**Zinc finger protein, putative (PF3D7_1402400), Plasmodium falciparum**

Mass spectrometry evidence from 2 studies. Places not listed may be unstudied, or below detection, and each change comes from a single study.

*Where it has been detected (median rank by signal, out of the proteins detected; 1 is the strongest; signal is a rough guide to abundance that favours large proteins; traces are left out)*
  cultured cells  no. 2300 of 4100 (1 study)
  gametocytes  no. 2600 of 4300 (1 study)
  asexual blood stage (Plasmodium falciparum with Homo sapiens)  no. 3300 of 5900 (1 study)